Title: Mus musculus AN1-type zinc finger protein 1 (Zfand1) [Q8BFR6]

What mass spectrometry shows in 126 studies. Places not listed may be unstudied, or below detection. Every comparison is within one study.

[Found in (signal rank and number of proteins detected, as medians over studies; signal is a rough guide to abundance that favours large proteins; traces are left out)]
  pelvis	#500 of 6100 (1 study)
  femur	#540 of 6200 (1 study)
  calvaria	#670 of 4600 (1 study)
  forearm bone	#870 of 6400 (1 study)
  cardiac outflow tract	#1500 of 6200 (1 study)
  podocytes	#2200 of 7400 (1 study)
  pluripotent stem cells	#2400 of 7000 (1 study)
  immortalized bone marrow-derived macrophages	#1800 of 3200 (2 studies, 1800 to 1900)
  gastrocnemius muscle	#2000 of 3500 (2 studies, 1200 to 2700)
  bone marrow	#3000 of 7600 (2 studies, 1700 to 4300)
  quadriceps muscle	#2400 of 4700 (2 studies, 2200 to 2500)
  heart left ventricle	#2300 of 4200 (1 study)
  pancreatic epithelial cells	#2600 of 5400 (1 study)
  colon (Mus musculus with Citrobacter rodentium)	#2400 of 4700 (1 study)
  naive CD4+ T cells	#2300 of 4200 (2 studies, 2200 to 2400)
  spinal cord stem cell cultures	#3200 of 7700 (1 study)
  E0771 cells	#2900 of 6000 (1 study)
  embryonic cerebral cortex	#2800 of 5300 (1 study)
  γδT17 cells	#3000 of 6100 (1 study)
  cerebellum	#3000 of 6000 (1 study)
  marginal zone B cells	#2700 of 4900 (1 study)
  splenic marginal zone B cells	#2700 of 4900 (1 study)
  embryonic stem cells	#2900 of 5500 (10 studies, middle half 2800 to 3100)
  right atrium	#3000 of 5500 (2 studies, 2900 to 3100)
  left atrium	#3000 of 5300 (2 studies, 2800 to 3200)
  iKras PDAC cells	#3000 of 5100 (1 study)
  right ventricle	#2900 of 5000 (2 studies, 2600 to 3300)
  liver	#3600 of 6400 (23 studies, middle half 2800 to 4200)
  pancreatic islets	#4100 of 8500 (2 studies, 3900 to 4400)
  hypothalamus	#3600 of 6300 (1 study)
  heart	#3300 of 5500 (9 studies, middle half 2700 to 3700)
  cortex	#3700 of 6700 (1 study)
  pancreatic cancer cells	#3800 of 7100 (1 study)
  left ventricle	#3200 of 4900 (3 studies, 2700 to 3200)
  retinal progenitor cells	#3200 of 4700 (1 study)
  diaphragm	#3600 of 6100 (1 study)
  hippocampus	#3800 of 6700 (4 studies, 2900 to 4400)
  bone marrow inflammatory monocytes	#3800 of 6700 (1 study)
  LLC cells	#3500 of 5500 (1 study)
  kidney	#4200 of 7700 (6 studies, 3400 to 5600)
  Th2 cells	#4000 of 7100 (1 study)
  large intestine	#4200 of 7300 (1 study)
  B16 cells	#3700 of 5600 (1 study)
  Ba/F3 cells	#3800 of 5700 (1 study)
  IMG microglial cells	#4500 of 7800 (2 studies, 3800 to 5200)
  glomerulus	#4400 of 7400 (2 studies, 3400 to 5400)
  cerebral cortex	#4200 of 6900 (4 studies, 3500 to 4500)
  splenic red pulp macrophages	#4100 of 6400 (1 study)
  B16-F10 cells	#4400 of 7400 (1 study)
  colon	#5000 of 9400 (2 studies, 4000 to 6000)
  AML cells	#3900 of 5600 (1 study)
  hippocampal neurons	#4700 of 8000 (1 study)
  cortical astrocytes	#4300 of 6500 (1 study)
  stomach	#4700 of 7700 (2 studies, 4000 to 5400)
  B cells	#4100 of 6000 (1 study)
  primary myoblasts	#4100 of 6000 (1 study)
  N9 microglia	#4300 of 6300 (1 study)
  intestine	#4800 of 7800 (2 studies, 4700 to 4900)
  somites	#4800 of 7500 (1 study)
  lymph node T cells	#4600 of 7000 (1 study)
  NIH-3T3 cells	#4600 of 6800 (1 study)
  brain	#5100 of 8300 (5 studies, 1500 to 6400)
  posterior presomitic mesoderm	#4800 of 7400 (1 study)
  subcutaneous adipose tissue	#5300 of 8700 (1 study)
  embryonic fibroblasts	#5000 of 7800 (2 studies, 4600 to 5400)
  spleen	#5200 of 8300 (5 studies, 4200 to 5900)
  BV-2 cells	#5200 of 8100 (1 study)
  anterior presomitic mesoderm	#5100 of 7500 (1 study)
  lung	#5200 of 7700 (2 studies, 4000 to 6300)
  striatum	#5400 of 8300 (2 studies, 5200 to 5600)
  visceral adipose tissue	#5500 of 8700 (1 study)
  blood progenitor cells	#5400 of 8300 (1 study)
  brown adipose tissue	#5400 of 7900 (1 study)
  fibroblasts	#5400 of 7900 (1 study)
  ovary	#5400 of 7900 (1 study)
  glomeruli	#6100 of 9700 (1 study)
  hepatoma cells	#5900 of 8600 (1 study)
  thalamus	#6000 of 8800 (1 study)
  testis	#6600 of 9600 (2 studies, 5900 to 7300)

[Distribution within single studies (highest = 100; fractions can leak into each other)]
  fractions of neural stem cells: cytosol 100, whole 58, nucleus 21

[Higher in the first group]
  hippocampus of 10-week-old male mice; CMTR1 conditional knockout (Emx1-Cre) vs wild type: 1.3× (n=4)
  cytoplasmic fraction of livers from 3-month-old C57BL/6 mice; hepatocyte-specific Atg7 knockout vs control: 3.5×
  allograft tumors of mouse melanoma cells grown in C57BL/6 mice; Ndufs4 knockout vs non-targeting control: 1.5× (n=4)
  24 h urine collections from adult LRP2(fl/fl);apoE-Cre mice; proximal tubule megalin deletion vs Cre-negative control, before cardiac arrest and CPR: 4.6× (n=2)

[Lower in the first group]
  splenic follicular B cells from mice, sorted and activated in culture with anti-IgM and IL-4 for 24 h; Myc knockout vs control: 1.6× (n=3)
  B cells purified from lymph nodes of adult C57BL/6 mice; anti-CD40 + IL-4 (40 h) vs naive: 3.1× (n=3)
  B cells purified from lymph nodes of adult C57BL/6 mice; anti-IgM (40 h) vs naive: 3.9× (n=3)
  B cells purified from lymph nodes of adult C57BL/6 mice; anti-IgM + anti-CD40 (40 h) vs naive: 2.1× (n=3)
  B cells purified from lymph nodes of adult C57BL/6 mice; anti-IgM + anti-CD40 + IL-4 (40 h) vs naive: 6× (n=3)
  B cells purified from lymph nodes of adult C57BL/6 mice; anti-IgM + IL-4 (40 h) vs naive: 8.3× (n=3)
  primary CD4+ T cells from mice transduced with an empty vector; CD3/CD28 activation for 24 h vs non-stimulated, empty vector: 1.5× (n=4)
  decellularized extracellular matrix of colon from mice; DSS colitis day 80 vs healthy: 2.8× (n=5)
  mouse E14Tg2a embryonic stem cells; serum/LIF steady state vs 2iL ground state: 1.6× (n=3)
  mouse E14Tg2a embryonic stem cells; 2iL to serum/LIF for 1 day vs 2iL: 1.8× (n=3)
  mouse E14Tg2a embryonic stem cells; 2iL to serum/LIF for 3 days vs 2iL: 1.6× (n=3)
  oocytes isolated from mouse ovaries; postnatal day 15 vs day 10: 1.5× (n=6)
  RAW264.7-Dox-Cas9 mouse macrophage cells with Cas9 induced by doxycycline; LPS vs untreated, in ROSA control knockout cells: 1.9× (n=3)
  right ventricle of mice; Pkp2 conditional knockout vs control: 1.4× (n=5)
  murine T cells; hypoxia vs normoxia, wild type: 1.6× (n=4)

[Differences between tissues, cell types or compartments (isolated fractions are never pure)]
  Mus musculus nuclear extract; lung vs liver, ZT7: 2.9× lower (n=3)
  Mus musculus nuclear extract; lung vs liver, ZT10: 2.8× lower (n=3)
  mouse neural stem cells; nucleus vs whole cell input: 2.8× lower (n=4)
  mouse neural stem cells; nucleus vs cytosol: 4.9× lower (n=4)